## BT_1428, ABM domain-containing protein, Bacteroides thetaiotaomicron

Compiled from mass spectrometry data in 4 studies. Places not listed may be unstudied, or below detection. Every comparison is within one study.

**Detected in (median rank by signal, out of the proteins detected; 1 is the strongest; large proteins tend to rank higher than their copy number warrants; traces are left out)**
- cultured cells [rank 530 of 1900 (4 studies, 160 to 1100)]
- cultured cells (Bacteroides thetaiotaomicron with Agathobacter rectalis) [rank 1000 of 2000 (1 study)]

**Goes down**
- rokA deletion in ppGpp0 background vs ppGpp0 alone — whole cells of Bacteroides thetaiotaomicron VPI-5482 — 1.7x (n=6)